## Oryza sativa Ribulose-phosphate 3-epimerase, chloroplastic (RPE)

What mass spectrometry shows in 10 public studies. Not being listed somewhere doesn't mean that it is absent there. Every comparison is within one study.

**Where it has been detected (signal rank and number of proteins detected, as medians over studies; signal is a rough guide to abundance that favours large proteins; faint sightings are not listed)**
- leaf (Oryza sativa with Magnaporthe oryzae)	#74 of 2300 (1 study)
- leaf	#240 of 4500 (8 studies, middle half 62 to 430)
- leaf (Oryza sativa with Schizotetranychus oryzae)	#94 of 510 (1 study)
- seedling	#450 of 4200 (1 study)
- seed	#1300 of 6000 (1 study)
- shoot	#1300 of 4300 (1 study)
- shoot (Oryza sativa with Rhizoctonia solani)	#1300 of 4300 (1 study)

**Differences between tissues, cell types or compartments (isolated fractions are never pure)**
- seed vs leaf [Oryza sativa]: 3.2x lower (n=3)